Title: CHLRE_10g461050v5 H(+)-transporting two-sector ATPase in Chlamydomonas reinhardtii

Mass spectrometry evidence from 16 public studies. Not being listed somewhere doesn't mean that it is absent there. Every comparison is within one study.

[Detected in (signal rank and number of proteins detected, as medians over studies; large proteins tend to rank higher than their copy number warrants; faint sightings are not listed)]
* cultured cells [#94 of 2600 (12 studies, middle half 60 to 150)]

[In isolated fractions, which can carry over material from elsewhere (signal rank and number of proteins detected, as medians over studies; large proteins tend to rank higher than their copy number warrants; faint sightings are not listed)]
* cultured cells, membranes [#57 of 1800 (1 study)]
* cultured cells, thylakoids [#170 of 2200 (1 study)]
* cilia [#230 of 1100 (1 study)]
* cultured cells, thylakoid membranes [#360 of 1300 (1 study)]